Title: Drosophila melanogaster Nuclear pore protein (Nup93-2)

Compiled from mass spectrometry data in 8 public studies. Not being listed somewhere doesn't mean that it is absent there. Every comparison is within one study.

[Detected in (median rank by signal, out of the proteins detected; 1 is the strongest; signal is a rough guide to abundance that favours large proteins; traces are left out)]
• S2R+ cells  #1400 of 4200 (1 study)
• prepupa  #3500 of 6900 (1 study)
• head  #3400 of 5800 (2 studies, 3200 to 3600)
• larva  #3300 of 5000 (1 study)

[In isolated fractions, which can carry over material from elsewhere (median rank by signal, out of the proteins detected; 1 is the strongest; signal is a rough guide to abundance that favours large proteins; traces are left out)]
• embryo, nuclear matrix  #41 of 1300 (1 study)
• embryo, nucleus  #410 of 3600 (1 study)
• Kc167 cells, nucleus  #880 of 3600 (1 study)

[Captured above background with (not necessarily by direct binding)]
• detour:GFP pull-down vs GFP alone [anti-GFP pull-downs from Drosophila S2 cells vs anti-GFP pull-downs from Drosophila S2 cells expressing GFP]: 11x (n=3)